# TurboID-YFP-REM1.2 proximity labelling versus non-transgenic Col-0 in Arabidopsis thaliana seedlings under control conditions

Five-day-old Arabidopsis seedlings expressing the remorin REM1.2 fused to the biotin ligase TurboID and YFP were bathed in biotin-containing medium for 15 minutes. Proteins close to the bait at the plasma membrane become biotinylated and were captured on streptavidin beads. Non-transgenic Col-0 seedlings treated the same way give the background from naturally biotinylated and sticky proteins. Remorins are plant-specific proteins that organise plasma-membrane nanodomains.

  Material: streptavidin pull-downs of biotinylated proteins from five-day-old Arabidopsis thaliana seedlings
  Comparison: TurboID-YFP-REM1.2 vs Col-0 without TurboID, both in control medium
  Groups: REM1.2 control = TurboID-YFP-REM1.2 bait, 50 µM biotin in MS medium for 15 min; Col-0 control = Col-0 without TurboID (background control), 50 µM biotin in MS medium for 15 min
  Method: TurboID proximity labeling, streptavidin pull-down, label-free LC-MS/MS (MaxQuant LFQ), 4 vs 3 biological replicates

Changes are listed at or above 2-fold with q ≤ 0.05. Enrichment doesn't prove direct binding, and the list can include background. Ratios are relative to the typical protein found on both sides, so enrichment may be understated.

Of 1113 proteins compared, 40 were enriched.

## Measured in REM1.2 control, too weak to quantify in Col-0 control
  At3g61260, Uncharacterized protein At3g61260: 4/4 replicates
  HOP1, Hsp70-Hsp90 organizing protein 1: 4/4 replicates
  SYP132, Syntaxin-132: 4/4 replicates
  DBP, Remorin: 4/4 replicates
  At5g14720, Protein kinase superfamily protein: 4/4 replicates
  PAL2, Phenylalanine ammonia-lyase 2: 4/4 replicates
  At1g65010, Putative WEB family protein At1g65010, chloroplastic: 4/4 replicates
  OBAP1A, Oil body-associated protein 1A: 4/4 replicates
  MSL9, Mechanosensitive ion channel protein 9: 4/4 replicates
  PAL1, Phenylalanine ammonia-lyase 1: 4/4 replicates
  CBC2, Serine/threonine-protein kinase 52: 4/4 replicates
  OBAP2A, Oil body-associated protein 2A: 4/4 replicates
  CYS1, Cysteine proteinase inhibitor 1: 4/4 replicates
  REM1.4, Remorin 1.4: 4/4 replicates
  DDI1, Protein DNA-DAMAGE INDUCIBLE 1: 4/4 replicates
  AT5G03660, Family of unknown function (DUF662): 4/4 replicates
  LIP5, Protein HOMOLOG OF MAMMALIAN LYST-INTERACTING PROTEIN 5: 4/4 replicates
  WEB1, Protein WEAK CHLOROPLAST MOVEMENT UNDER BLUE LIGHT 1: 4/4 replicates
  BPA1, Binding partner of ACD11 1: 4/4 replicates
  AT1G78880.1, Ubiquitin-specific protease family C19-related protein: 4/4 replicates
  At2g25430, Putative clathrin assembly protein At2g25430: 4/4 replicates
  At1g10140, At1g10140: 4/4 replicates
  MSRB9, Peptide methionine sulfoxide reductase B9: 4/4 replicates
  At4g33945, ARM repeat superfamily protein: 4/4 replicates
  SOK3, Protein SOSEKI 3: 4/4 replicates
  AT3G63260, Protein kinase superfamily protein: 4/4 replicates
  At5g16730, WEB family protein At5g16730, chloroplastic: 4/4 replicates
  At3g53040, Late embryogenesis abundant protein At3g53040: 4/4 replicates
  At1g16860, Uncharacterized membrane protein At1g16860: 4/4 replicates
  HERK1, Receptor-like protein kinase HERK 1: 4/4 replicates
  MSL4, Mechanosensitive ion channel protein 4: 4/4 replicates
  KIN14B, Kinesin-like protein KIN-14B: 4/4 replicates
  AGD8, Probable ADP-ribosylation factor GTPase-activating protein AGD8: 4/4 replicates
  At3g52300, ATP synthase subunit d, mitochondrial: 4/4 replicates
  RIN4, RPM1-interacting protein 4: 4/4 replicates
  PBL16, Probable serine/threonine-protein kinase PBL16: 4/4 replicates
  At3g48940, Remorin family protein: 4/4 replicates
  AT3G05090.2, Transducin/WD40 repeat-like superfamily protein: 4/4 replicates
  At1g20760, Calcium-binding EF hand family protein: 4/4 replicates
  At4g14200, Pentatricopeptide repeat (PPR) superfamily protein: 4/4 replicates

The bait's own remorin, At3g61260 (REM1.2), tops the list, alongside plasma-membrane proteins such as the syntaxin SYP132, the mechanosensitive channel MSL9 and two protein kinases. Enrichment is measured against non-transgenic seedlings, so hits include proteins that would sit near any plasma-membrane bait, not only specific REM1.2 partners.